## relB, Antitoxin RelB in Escherichia coli [P0C079]

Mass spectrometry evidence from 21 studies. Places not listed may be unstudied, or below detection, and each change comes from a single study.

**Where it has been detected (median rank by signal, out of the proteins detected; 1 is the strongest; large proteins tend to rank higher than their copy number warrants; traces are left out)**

cultured cells	#1100 of 2100 (19 studies, middle half 1000 to 1200)

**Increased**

Escherichia coli K-12 cells; valine added vs no addition, editing-deficient IleRS: 1.7× (n=4)
Escherichia coli K-12 DH5α cells grown in M9LB medium; exponential phase vs lag phase: 1.5× (n=3)

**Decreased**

Escherichia coli K-12 DH5α cells grown in M9LB medium; early stationary phase vs exponential phase: 1.6× (n=3)
Escherichia coli K-12 MG1655 cultures; 5x rnpA49 amplification vs rnpA49 parent, both at 30 C: 1.3× (n=2)